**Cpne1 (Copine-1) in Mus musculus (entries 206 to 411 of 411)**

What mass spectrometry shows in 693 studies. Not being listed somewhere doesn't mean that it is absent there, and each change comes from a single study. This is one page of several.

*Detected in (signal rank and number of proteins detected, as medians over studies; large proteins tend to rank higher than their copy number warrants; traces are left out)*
round spermatids  #1900 of 6100 (2 studies, 1700 to 2100)
macrophages  #1800 of 5500 (2 studies, 1300 to 2300)
cecal submucosal edema  #1100 of 2100 (1 study)
aortic arch  #1100 of 1900 (2 studies)
MutuDC cells  #2000 of 6400 (1 study)
testis  #1900 of 5900 (7 studies, 1100 to 3000)
mammary tumor cells  #1300 of 2800 (2 studies, 800 to 1900)
lung tumor-derived cells  #1100 of 1800 (1 study)
cortical cultures  #1600 of 4200 (1 study)
olfactory bulb  #1500 of 3600 (3 studies, 1500 to 2500)
brainstem  #1800 of 5000 (2 studies, 1600 to 2000)
activated splenocytes  #1800 of 5000 (1 study)
muscle satellite cells  #1300 of 2700 (1 study)
prefrontal cortex  #1900 of 5600 (4 studies, 1700 to 2200)
reprogrammed hepatocytes  #1600 of 3800 (1 study)
morula  #1700 of 4300 (2 studies, 1300 to 2100)
hippocampus  #1700 of 4400 (39 studies, middle half 1400 to 2000)
Hoxb8-derived macrophages  #1900 of 5100 (2 studies, 840 to 2900)
CGR8 cells  #2000 of 6000 (1 study)
gastruloids  #1900 of 5000 (1 study)
small intestine  #2200 of 6900 (1 study)
pancreatic cancer organoids  #1900 of 5100 (1 study)
MEF cells  #1900 of 5100 (1 study)
triceps brachii muscle  #1200 of 2000 (1 study)
dorsal root ganglion macrophages  #1200 of 1900 (1 study)
liver  #1900 of 5300 (68 studies, middle half 1600 to 2200)
embryo  #2000 of 5400 (2 studies, 1400 to 2500)
hepatocytes  #2000 of 5300 (4 studies, 1100 to 2800)
embryo head  #2300 of 7400 (1 study)
striatum  #2100 of 5700 (7 studies, 1000 to 2400)
sublingual gland  #1700 of 3900 (1 study)
EpH4 cells  #1200 of 1800 (1 study)
type II pneumocytes  #1100 of 1600 (1 study)
tibialis anterior muscle  #1400 of 2400 (2 studies, 1200 to 1600)
right ventricle  #1900 of 4800 (4 studies, 890 to 2700)
mast cells  #2300 of 6600 (1 study)
spinal cord  #1600 of 3300 (3 studies, 1200 to 2200)
MIN6 cells  #1500 of 3000 (1 study)
primary neurons  #2700 of 9200 (1 study)
cerebral cortex  #2100 of 5600 (12 studies, middle half 1900 to 2400)
Paneth cells  #1900 of 4600 (1 study)
tendon  #1400 of 2300 (1 study)
frontal cortex  #2100 of 5400 (2 studies, 1900 to 2300)
MII oocytes  #2100 of 5200 (2 studies, 1900 to 2300)
heart  #1900 of 4400 (22 studies, middle half 1600 to 2300)
saliva  #1500 of 2700 (1 study)
late 1-cell embryo  #2100 of 5200 (2 studies, 1800 to 2400)
skeletal muscle  #1800 of 3800 (9 studies, middle half 1600 to 1900)
gastric epithelial cells  #1900 of 4400 (1 study)
Paneth cells (Mus musculus with Salmonella enterica)  #2000 of 4600 (1 study)
soleus muscle  #2000 of 4800 (5 studies, 1400 to 2200)
NCU10K cells  #1800 of 3600 (1 study)
cardiomyocytes  #2300 of 5800 (2 studies, 2000 to 2600)
gastrocnemius muscle  #1800 of 3400 (5 studies, 1200 to 2100)
intestine  #2600 of 7600 (3 studies, 1200 to 4000)
Purkinje cells  #1500 of 2600 (1 study)
cerebellum  #2400 of 6000 (7 studies, 1100 to 3100)
bone marrow-derived macrophages (Mus musculus with Mycobacterium avium)  #1400 of 2100 (1 study)
spinal cord neural stem cells  #2300 of 5400 (1 study)
intestinal crypts  #1900 of 3800 (2 studies, 1700 to 2100)
lens  #1800 of 3200 (1 study)
embryonic stem cells  #2200 of 5000 (23 studies, middle half 1600 to 2700)
primary hepatocytes  #2200 of 4900 (2 studies, 1200 to 3300)
intestinal organoids  #2300 of 5300 (2 studies, 2000 to 2600)
back skin  #1900 of 3600 (1 study)
submandibular gland  #2000 of 3900 (1 study)
aortic root  #1600 of 2400 (1 study)
oocytes and preimplantation embryos  #1700 of 2600 (1 study)
left ventricle  #2300 of 4800 (5 studies, 930 to 2800)
retina  #2400 of 5400 (6 studies, 2100 to 3200)
mini-oocytes  #2600 of 6000 (1 study)
diaphragm  #2600 of 6100 (1 study)
quadriceps muscle  #2300 of 4700 (2 studies, 2200 to 2400)
cortical neurons (Mus musculus with West Nile virus)  #2400 of 4800 (1 study)
cortical neurons  #2500 of 5500 (7 studies, 860 to 2800)
KPK cells  #2100 of 3700 (1 study)
fetal liver HSPCs  #2100 of 3800 (1 study)
pancreatic islets  #2700 of 5900 (5 studies, 1300 to 3800)
heart infarct border zone  #1900 of 2900 (1 study)
cultured hippocampal neurons  #2300 of 4400 (1 study)
cortical GFP-negative cells  #2200 of 3900 (2 studies, 1800 to 2600)
forebrain excitatory neurons  #2500 of 4700 (1 study)
kidney tubules  #2900 of 6100 (2 studies, 2600 to 3100)
hippocampal CA pyramidal cell layer  #2300 of 3800 (1 study)
alveolar type 2 cells  #2400 of 3700 (1 study)
oocytes  #2400 of 3900 (3 studies, 1200 to 2500)
cortico-hippocampal neurons  #2400 of 3800 (1 study)
sperm  #2700 of 4600 (2 studies, 2400 to 3000)
osteoclasts  #2300 of 3400 (1 study)
colon (Mus musculus with Citrobacter rodentium)  #2800 of 4700 (1 study)
dentate gyrus granule cell layer  #2500 of 3700 (1 study)
inhibitory forebrain neurons  #2600 of 3800 (1 study)
colon epithelial cells  #3300 of 5800 (4 studies, 1300 to 5000)
Neuro-2a cells  #3900 of 7200 (2 studies, 2700 to 5000)
spinal cord stem cell cultures  #3200 of 4900 (1 study)
neural retina  #3700 of 6200 (2 studies, 3600 to 3700)
pluripotent stem cells  #4200 of 7000 (1 study)
intestinal epithelial cells  #4700 of 7300 (1 study)

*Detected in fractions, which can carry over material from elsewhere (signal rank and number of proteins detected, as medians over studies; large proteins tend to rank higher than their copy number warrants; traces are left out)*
lung, extracellular vesicles  #240 of 2600 (1 study)
bone marrow neutrophils, neutrophil extracellular traps  #400 of 4600 (1 study)
brain microvessels, microvascular fragments  #570 of 9100 (1 study)
brain endothelial cells, extracellular vesicles  #420 of 4900 (1 study)
MC3T3-E1 cells, matrix vesicles  #260 of 1600 (1 study)
embryonic fibroblasts, cytoplasm  #300 of 2000 (1 study)
lung, nuclear extract  #660 of 7400 (1 study)
T-cell blasts, exosomes  #450 of 3100 (1 study)
bone marrow, cytoplasm  #680 of 7300 (1 study)
adipocytes, extracellular vesicles  #340 of 1800 (1 study)
bone marrow neutrophils, neutrophil extracellular traps (Mus musculus with SFTS virus)  #560 of 4200 (1 study)
dermal microvascular endothelial cells, extracellular vesicles  #520 of 3300 (1 study)
C2C12 cells, cytoplasm  #790 of 6900 (1 study)
small intestinal epithelial cells, cytosol  #710 of 4900 (1 study)
T-cell blasts, T-cell immunological synaptosomes  #620 of 3300 (1 study)
MH-S cells, extracellular vesicles  #970 of 4300 (1 study)
cerebral cortex, cytosol  #1300 of 8200 (1 study)
stem cells, chromatin  #1000 of 4600 (1 study)
hepatic stellate cells, cytosol  #840 of 3100 (1 study)
gastrocnemius muscle, soluble fraction  #990 of 4300 (1 study)
hippocampus, cytosol  #1400 of 7800 (1 study)
brain, extracellular vesicles  #1000 of 3700 (1 study)
mesothelial cells, cytosol  #1100 of 4200 (1 study)
embryonic fibroblasts, membranes  #1100 of 3700 (1 study)
primary myoblasts, cytoplasm  #1100 of 3800 (1 study)
striatum, synaptosomes  #1700 of 7800 (1 study)
liver, nuclear extract  #1600 of 6500 (1 study)
hippocampus, synaptosomes  #1500 of 5000 (3 studies, 920 to 1800)
gonadal white adipocytes, culture medium  #1700 of 6900 (1 study)
cerebral cortex, synaptosomes  #1900 of 8100 (1 study)
liver, cytoplasm  #1800 of 6600 (1 study)
bone marrow, membranes  #2200 of 8500 (1 study)
cerebral cortex, synaptoneurosomes  #2300 of 8600 (1 study)

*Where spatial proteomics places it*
cytosol  E14TG2a cells

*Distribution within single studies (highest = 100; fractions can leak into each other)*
glomerular endothelial cells 100, mesangial cells 69, podocytes 46
thymus 100, lung 94, spleen 90, kidney 4
lung 100, spleen 92, bone marrow 91, gonadal adipose tissue 90, down to liver 29
sciatic nerve 100, dorsal spinal cord 53, dorsal root ganglion 42, paw skin 41
fractions of neural stem cells: cytosol 100, whole 49, nucleus 8
fractions of 4T1 cells: large extracellular vesicles 100, 2800 g pellet 68, small extracellular vesicles 51, blebbisomes 19, down to motile vesicles 13

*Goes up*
Eif4a1 knockout vs wild type [splenic B cells from Cd23-cre mice activated for 24 h on CD40L-expressing feeder cells with IL-4]: 1.5× (n=3)
MYCi361 vs untreated, both activated [primary B cells from mouse lymph nodes]: 1.5× (n=3)
4 weeks vs 1 week of age [brain of C57BL/6J mice]: 1.7× (n=9)
serum/LIF steady state vs 2iL ground state [mouse E14Tg2a embryonic stem cells]: 1.6× (n=3)
day 4 neutrophils vs day 0 progenitors, control cells [neutrophils differentiated from mouse Hoxb8 cells for 4 days vs mouse Hoxb8 cell-derived progenitors, before differentiation]: 3.5× (n=3)
unilateral ureteral obstruction vs sham operation [kidney of adult mice]: 4.8× (n=5)
Apc/Smad4 intestinal cancer cachexia vs wild-type littermates, females [liver of C57BL/6N-background mice]: 1.3× (n=2)
Neisseria OMVs (50 µg/mL, 24 h) vs PBS [mouse macrophages in culture]: 1.6× (n=3)
monocytic MDSC vs TAM [purified monocytic myeloid-derived suppressor cells differentiated ex vivo from bone marrow of C57BL/6 mice vs ex vivo differentiated bone marrow-derived myeloid cells of C57BL/6 mice cultured in B16F0-MCSF conditioned medium]: 2.7× (n=3)
Erk1 R84H vs wild-type Erk1, day 3 [NIH3T3 mouse fibroblast stable clones expressing human Erk1]: 1.5× (n=3)
24 h 2D culture of primary hepatocytes vs whole liver [primary hepatocytes isolated from liver of adult male C57BL/6NTac mice and 2D-cultured vs liver of adult male C57BL/6NTac mice]: 1.9× (n=8)
skin incision vs sham [skin of mice]: 1.7× (n=3)

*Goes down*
low-quality vs standard-quality feeder layer, medium at 16 h [conditioned medium of lethally irradiated mouse 3T3-J2 fibroblast feeder cells]: 3.9× (n=3)
LPS + IL-4 stimulation vs naive [primary B cells from mouse lymph nodes, activated in culture]: 1.6× (n=3)
activated vs naive [primary B cells from mouse lymph nodes]: 2.5× (n=3)
LPS and IL-4 (24 h) vs naive [CD19+ B cells sorted from lymph nodes of adult C57BL/6 mice]: 2.1× (n=3)
anti-CD40 (40 h) vs naive [B cells purified from lymph nodes of adult C57BL/6 mice]: 1.5× (n=3)
anti-CD40 + IL-4 (40 h) vs naive [B cells purified from lymph nodes of adult C57BL/6 mice]: 3× (n=3)
anti-IgM (40 h) vs naive [B cells purified from lymph nodes of adult C57BL/6 mice]: 2.5× (n=3)
anti-IgM + anti-CD40 (40 h) vs naive [B cells purified from lymph nodes of adult C57BL/6 mice]: 2.8× (n=3); this study has 2 more such comparisons
aged vs postnatal day 25 [brain of mice]: 2.4× (n=3)
CD3/CD28 stimulation for 48 h vs not stimulated, Foxk1 knockout [CD8+ T cells from wild-type mice]: 2× (n=4)
wild-type C. rodentium-attached cells (6 dpi) vs uninfected [EpCAM+ colonic epithelial cells sorted from distal colon of C57BL/6 mice]: 1.7× (n=3)
CRM12 C. rodentium-attached cells (6 dpi) vs uninfected [EpCAM+ colonic epithelial cells sorted from distal colon of C57BL/6 mice]: 1.7× (n=3)
48 h of epiblast-like cell induction vs untreated [mouse embryonic stem cells (E14TG2a) differentiated towards epiblast-like cells]: 1.9× (n=4)
XO vs XX wild type [female 1.8 XX mouse embryonic stem cells]: 1.5× (n=6)
48 h vs 0 h [mouse embryonic stem cell-derived gastruloids]: 1.8× (n=3)
wild-type Citrobacter rodentium infection vs uninfected [intestinal epithelial cells isolated from the colon of mice]: 1.5× (n=2)
32 °C vs 37 °C, both in 350 mOsm/l medium [quiescent primary lung fibroblasts from mice, grown to confluence in culture]: 1.4× (n=2)
tirapazamine-resistant subline (kept in 5 µM tirapazamine) vs parental line [mouse MH22a hepatoma cells]: 1.5× (n=3)
APP NL-G-F knock-in vs wild type, 6 months old [CD11b-positive microglia isolated from cerebrum of mice]: 1.8× (n=3)
4F mini-oocytes (day 21) vs in vivo fully grown oocytes [oocyte-like cells (mini-oocytes) induced in culture from mouse embryonic stem cells vs fully grown oocytes collected from ovaries of mice]: 2.2× (n=3)
RNF185 shRNA knockdown vs empty pLKO vector control [mouse prostate cancer MPC3 cells]: 1.5× (n=3)
24 h activation with anti-CD3/CD28 vs resting, young mice [naive CD4+ T cells purified from spleens of mice]: 1.7× (n=3)
P0 vs E17 [neocortex lysate of CD-1 mice]: 1.6× (n=3)
Mettl9 knockout vs wild type [neural stem cells differentiated in culture from mouse E14 embryonic stem cells]: 2.1× (n=3)
valinomycin with oleic acid vs valinomycin alone [mouse NIH-3T3 fibroblasts]: 1.7× (n=3)
postnatal day 5 vs day 2 [oocytes isolated from mouse ovaries]: 1.6× (n=6)
postnatal day 15 vs day 10 [oocytes isolated from mouse ovaries]: 1.9× (n=6)
activated (CD11a-positive) vs control (CD11a-negative) CD4+ T cells, in wild-type mice [flow-sorted splenic CD4+ T cells from Plasmodium chabaudi-infected mice at day 6 of infection]: 1.6× (n=3)
activated (CD11a-positive) vs control (CD11a-negative) CD4+ T cells, in P2rx7 knockout mice [flow-sorted splenic CD4+ T cells from Plasmodium chabaudi-infected mice at day 6 of infection]: 1.7× (n=3)

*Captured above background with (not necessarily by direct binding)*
anti-GR pull-down vs IgG pull-down, in wild-type cells [anti-GR ChIP pull-downs from mouse embryonic fibroblasts]: quantified only in wild-type GR (n=3)

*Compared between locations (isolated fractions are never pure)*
big EVs vs small EVs [Mus musculus 4T1 cells]: 4.6× lower (n=3)
MoVes vs small EVs [extracellular vesicles from mouse 4T1 breast cancer cells]: 2.9× lower (n=3)
MoVes vs large EVs [extracellular vesicles from mouse 4T1 breast cancer cells]: 7.3× lower (n=3)
brain capillary fraction vs whole brain lysate [Mus musculus]: 4.7× higher (n=4)
isolated brain endothelial cells vs full brain tissue [Mus musculus]: 3.3× higher (n=4)
BFP-positive vs reporter-negative cells [FACS-sorted cells from mouse embryonic stem cell-derived gastruloids]: 1.6× lower (n=3)
RFP-positive vs reporter-negative cells [FACS-sorted cells from mouse embryonic stem cell-derived gastruloids]: 1.6× higher (n=3)
kidney vs liver, ZT4 [Mus musculus nuclear extract]: 1.7× lower (n=3)
abscess vs cortex, 4 days post infection [Mus musculus]: quantified only in Abscess 4 dpi (n=3)
left atrium vs left ventricle [heart tissue of mice]: 1.5× higher (n=3)
lung vs kidney [Mus musculus]: 21× higher (n=3)
lung vs liver [Mus musculus membranes]: 1.9× lower (n=3)
lung vs liver, ZT7 [Mus musculus nuclear extract]: 5× higher (n=3)
lung vs liver, ZT10 [Mus musculus nuclear extract]: 3.1× higher (n=3)
nucleus vs whole cell input [mouse neural stem cells]: 6× lower (n=4)
nucleus vs cytosol [mouse neural stem cells]: 13× lower (n=4)
podocytes vs endothelial cells [Mus musculus]: 2.2× lower (n=5)
TIS vs parental cell lysate [Mus musculus T-cell blasts]: 2.5× higher (n=3)
exosomes vs parental cell lysate [Mus musculus T-cell blasts]: 7.3× higher (n=3)
TIS vs parental cell lysate [Mus musculus T-cell blasts]: 3× higher (n=3)
exosomes vs parental cell lysate [Mus musculus T-cell blasts]: 11× higher (n=3)

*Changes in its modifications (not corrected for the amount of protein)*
S53 phosphorylation (Q8C166): 32 °C vs 37 °C, both in 350 mOsm/l medium [quiescent primary lung fibroblasts from mice, grown to confluence in culture]: 1.6× lower (n=2)
S54 phosphorylation (Q8C166): 32 °C vs 37 °C, both in 350 mOsm/l medium [quiescent primary lung fibroblasts from mice, grown to confluence in culture]: 1.6× lower (n=2)
T525 phosphorylation (Q8C166): etoposide (0.5 µM, 4 h) vs untreated [mouse embryonic stem cells grown in SILAC medium]: 1.6× lower (n=2)
T525 phosphorylation (Q8C166): 32 °C vs 37 °C, both in 350 mOsm/l medium [quiescent primary lung fibroblasts from mice, grown to confluence in culture]: 1.5× lower (n=2)
T525 phosphorylation (Q8C166): p38a deletion (4-hydroxytamoxifen) vs ethanol vehicle [mouse mammary tumour cells with a conditional p38a (Mapk14) allele, SILAC-labelled cultures, phosphopeptide-enriched]: 3× higher (n=7)